## Schizosaccharomyces pombe hts1 (Histidine--tRNA ligase, mitochondrial)

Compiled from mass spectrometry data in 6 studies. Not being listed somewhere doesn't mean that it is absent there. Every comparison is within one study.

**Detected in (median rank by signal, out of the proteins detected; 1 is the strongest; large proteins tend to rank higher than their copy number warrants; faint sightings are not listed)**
- cultured cells | rank 350 of 1800 (4 studies, 140 to 480)

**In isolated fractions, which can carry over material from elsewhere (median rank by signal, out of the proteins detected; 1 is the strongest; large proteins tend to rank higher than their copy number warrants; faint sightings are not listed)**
- cultured cells, culture medium | rank 420 of 2800 (1 study)

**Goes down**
- phosphate-free medium for 12 h vs before starvation [Schizosaccharomyces pombe whole-cell lysates]: 1.3-fold
- phosphate-free medium for 24 h vs before starvation [Schizosaccharomyces pombe whole-cell lysates]: 1.5-fold